## YD repeat protein (Amuc_0036) in Akkermansia muciniphila [B2UL94]

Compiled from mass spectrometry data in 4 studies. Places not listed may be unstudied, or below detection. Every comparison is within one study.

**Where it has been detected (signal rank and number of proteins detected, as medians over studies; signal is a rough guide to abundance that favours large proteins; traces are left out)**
cultured cells [#370 of 1100 (2 studies, 29 to 720)]
feces (Mus musculus with Bacteroides caecimuris with Akkermansia muciniphila) [#2000 of 3900 (1 study)]

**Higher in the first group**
added Akkermansia muciniphila vs Bacteroides caecimuris alone, in control mice [feces of gnotobiotic mice colonized with Bacteroides caecimuris]: quantified only in wild type, +Akkermansia (n=6)

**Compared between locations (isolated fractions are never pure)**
extracellular vesicles vs EV-free supernatant [secreted fractions of Akkermansia muciniphila culture medium]: 52× lower (n=3)